## Metabolites identified in blood plasma of C57BL/6J mice on a control diet

Blood from C57BL/6J mice fed a control diet was analysed by reversed-phase liquid chromatography with tandem mass spectrometry in positive ion mode. These animals are the reference group in a study of how prebiotics or antibiotics alter the gut microbiota and immunity. Compounds were named by matching their fragment spectra to reference libraries, so the list covers only a small part of the plasma metabolome.

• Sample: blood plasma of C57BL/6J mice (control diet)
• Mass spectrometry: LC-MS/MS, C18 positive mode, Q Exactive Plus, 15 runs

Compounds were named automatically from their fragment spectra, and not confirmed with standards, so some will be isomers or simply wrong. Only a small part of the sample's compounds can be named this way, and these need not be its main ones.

| name | runs found in |
| --- | --- |
| Citric acid | 15/15 |
| Citrulline | 15/15 |
| Glu-Tyr | 15/15 |
| Glutamine | 15/15 |
| Indolelactic acid | 15/15 |
| Kynurenine | 15/15 |
| Methionine | 15/15 |
| N-Formylkynurenine | 15/15 |
| Pantothenic acid | 15/15 |
| Tyrosine | 15/15 |
| Arginine | 14/15 |
| gamma-Glutamylalanine | 14/15 |
| Histidine | 14/15 |
| N-Acetyltryptophan | 14/15 |
| Thymine | 14/15 |
| N-Acetylphenylalanine | 12/15 |
| gamma-Glutamylmethionine | 10/15 |
| Uric acid | 9/15 |
| Capryloylglycine | 8/15 |
| Cholic acid | 8/15 |
| Spermidine | 8/15 |
| Glycerophosphocholine | 7/15 |
| N6-Succinyladenosine | 7/15 |
| Pseudouridine | 7/15 |
| Acetylcitrulline | 6/15 |
| Spermine | 6/15 |
| Urocanic acid | 6/15 |
| Biopterin | 5/15 |
| Phenylacetylcarnitine | 5/15 |
| pyroGlu-Pro | 5/15 |
| Riboflavin | 4/15 |
| 5,6-Dihydrothymine | 3/15 |
| N-Acetylglutamic acid | 3/15 |
| 4-Guanidinobutanoic acid | 2/15 |
| Glutamic acid | 2/15 |
| Glycocholic acid | 2/15 |
| Tryptophan | 2/15 |

Amino acids and their derivatives dominate, including tryptophan breakdown products of the kynurenine pathway (kynurenine, N-formylkynurenine) and urea-cycle intermediates such as citrulline and arginine. Indolelactic acid and phenylacetylcarnitine are partly products of gut bacteria, which is why they are of interest in microbiota studies. The primary bile acid cholic acid and its glycine conjugate were found in only some animals.